Transmembrane protein 245 (TMEM245), Sus scrofa

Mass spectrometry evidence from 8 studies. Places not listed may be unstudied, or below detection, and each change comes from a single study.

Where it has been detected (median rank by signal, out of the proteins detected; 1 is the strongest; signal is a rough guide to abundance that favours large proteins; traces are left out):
• oocytes	no. 1200 of 1700 (1 study)
• pancreas	no. 3100 of 6500 (2 studies, 2100 to 4000)
• pancreatic ductal organoids	no. 3900 of 8300 (1 study)
• endometrium	no. 3100 of 5100 (1 study)
• liver	no. 3500 of 5600 (1 study)
• anterior pituitary cells	no. 3900 of 6400 (1 study)
• pituitary gland	no. 4300 of 6400 (1 study)